== EIF3G Eukaryotic translation initiation factor 3 subunit G, Macaca fascicularis [A0A2K5WAN0] ==

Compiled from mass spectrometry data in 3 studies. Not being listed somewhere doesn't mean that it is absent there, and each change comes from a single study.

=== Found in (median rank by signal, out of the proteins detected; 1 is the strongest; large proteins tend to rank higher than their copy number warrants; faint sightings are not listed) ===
* liver [rank 1700 of 4300 (1 study)]
* cerebral cortex [rank 2400 of 5300 (1 study)]
* spinal cord [rank 3500 of 5200 (1 study)]

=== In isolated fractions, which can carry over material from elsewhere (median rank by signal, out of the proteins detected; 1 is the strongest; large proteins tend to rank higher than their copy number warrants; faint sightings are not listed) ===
* cerebral cortex, synaptosomes [rank 1800 of 7900 (1 study)]